# Cavia porcellus ITPR1, Uncharacterized protein

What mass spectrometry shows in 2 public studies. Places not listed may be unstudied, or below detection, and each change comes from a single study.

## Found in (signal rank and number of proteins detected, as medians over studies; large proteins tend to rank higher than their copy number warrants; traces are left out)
- choroid; #310 of 6700 (1 study)
- sclera; #1200 of 6100 (1 study)
- retina; #2900 of 6600 (1 study)

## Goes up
- aortic constriction plus isoproterenol heart failure vs sham control, in left ventricle free wall of guinea pig hearts: 1.3x (n=4)